== Mus musculus Prps1l1 (ribose-phosphate diphosphokinase) ==

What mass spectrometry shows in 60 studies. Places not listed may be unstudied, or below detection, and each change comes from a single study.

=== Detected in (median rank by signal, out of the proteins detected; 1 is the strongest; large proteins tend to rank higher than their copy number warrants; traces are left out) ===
sperm; #720 of 4200 (3 studies, 340 to 2000)
gastrocnemius muscle; #790 of 4700 (2 studies, 750 to 820)
rectus femoris muscle; #600 of 2700 (1 study)
primary myoblasts; #1000 of 6000 (1 study)
pancreatic islets; #1200 of 7200 (2 studies, 720 to 1700)
morula; #830 of 3300 (1 study)
forearm bone; #1200 of 6400 (1 study)
Th2 cells; #1400 of 7100 (1 study)
pelvis; #1300 of 6100 (1 study)
naive CD8+ T cells; #1100 of 4300 (1 study)
calvaria; #1200 of 4600 (1 study)
femur; #1400 of 6200 (1 study)
forebrain; #780 of 1800 (1 study)
kidney tubules; #1500 of 6600 (1 study)
adipose tissue; #1600 of 6500 (1 study)
blood progenitor cells; #1800 of 8300 (1 study)
bone marrow monocytes; #1300 of 4100 (1 study)
neural progenitor cells; #1700 of 6300 (1 study)
soleus muscle; #1300 of 3900 (2 studies, 800 to 1900)
gastruloids; #1600 of 5500 (1 study)
lung neutrophils; #1400 of 4200 (1 study)
CD8+ T cells; #1900 of 6800 (5 studies, 910 to 4000)
LM3 cells; #1800 of 5800 (1 study)
reprogrammed hepatocytes; #1600 of 3800 (1 study)
pancreas; #2400 of 7900 (1 study)
embryonic fibroblasts; #2300 of 6400 (5 studies, 780 to 4100)
brain endothelial cells; #2200 of 5800 (2 studies, 1700 to 2700)
thoracic aorta; #2900 of 7900 (1 study)
testis; #2700 of 5900 (3 studies, 1200 to 3900)
circle of Willis; #2300 of 4000 (1 study)
astrocytes; #2900 of 6200 (1 study)
preosteoclasts; #2800 of 5600 (1 study)
heart; #2500 of 4400 (3 studies, 1600 to 3700)
skeletal muscle; #2900 of 5600 (2 studies, 1300 to 4400)
intestine; #3600 of 8000 (1 study)
cortex; #2700 of 4200 (1 study)
lung; #3800 of 8200 (2 studies, 2300 to 5400)
microglia; #3000 of 4700 (2 studies, 2000 to 4100)
small intestine epithelium; #3200 of 4900 (1 study)
kidney; #3900 of 7300 (2 studies, 3000 to 4800)
hippocampal neurons; #4600 of 8000 (1 study)
cytotoxic T cells; #4300 of 6800 (2 studies, 4200 to 4300)
spleen; #4800 of 8500 (2 studies, 3900 to 5800)
stomach; #5300 of 8000 (2 studies, 5200 to 5400)

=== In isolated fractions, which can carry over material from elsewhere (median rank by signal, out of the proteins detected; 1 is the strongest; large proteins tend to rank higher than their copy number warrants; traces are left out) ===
mesothelial cells, cytosol; #450 of 4200 (1 study)
small intestinal epithelial cells, cytosol; #1100 of 4900 (1 study)
mesothelial cells, membranes; #1400 of 6000 (1 study)
brain microvessels, microvascular fragments; #2100 of 9100 (1 study)

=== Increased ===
anti-IgM (40 h) vs naive [B cells purified from lymph nodes of adult C57BL/6 mice]: 2-fold (n=3)
anti-IgM + anti-CD40 (40 h) vs naive [B cells purified from lymph nodes of adult C57BL/6 mice]: 1.8-fold (n=3)
day 3 vs day 0 of reprogramming, CYLD-deficient [mouse embryonic fibroblasts and early iPSC colonies during reprogramming with Yamanaka factors]: 2.3-fold (n=3)
CHIR99021 only (PD0325901 withdrawn) for 1 day vs 2iL [mouse E14Tg2a embryonic stem cells]: quantified only in CHIR only d1 (n=3)
low arginine vs normal arginine medium, both with GCN2iB [mouse MBEC4 brain microvascular endothelial cells]: 1.9-fold (n=3)

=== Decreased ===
CYLD-deficient vs wild-type, day 4 of reprogramming [mouse embryonic fibroblasts and early iPSC colonies during reprogramming with Yamanaka factors]: 1.6-fold (n=3)
2iL to serum/LIF for 1 day vs 2iL [mouse E14Tg2a embryonic stem cells]: quantified only in 2iL ground state (n=3)
2iL to serum/LIF for 7 days vs 2iL [mouse E14Tg2a embryonic stem cells]: quantified only in 2iL ground state (n=3)
liver-specific Uox knockout vs control [kidney of mice with hepatocyte-specific Uox deletion and control mice]: 1.8-fold (n=6)
postnatal day 5 vs day 2 [oocytes isolated from mouse ovaries]: 4-fold (n=6)
beta-cell Vps41 knockout vs floxed control [pancreatic islets of female mice]: 1.5-fold (n=3)

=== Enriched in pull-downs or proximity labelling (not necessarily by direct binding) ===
anti-IgLON5 antibody-induced IgLON5 cluster proximity labeling vs control IgG labeling [primary hippocampal neurons from wild-type neonatal mice cultured to DIV12, biotinylated by antibody-guided proximity labeling]: 5.2-fold (n=4)

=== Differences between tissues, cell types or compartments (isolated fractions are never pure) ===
brain capillary fraction vs whole brain lysate [Mus musculus]: 6.1-fold lower (n=4)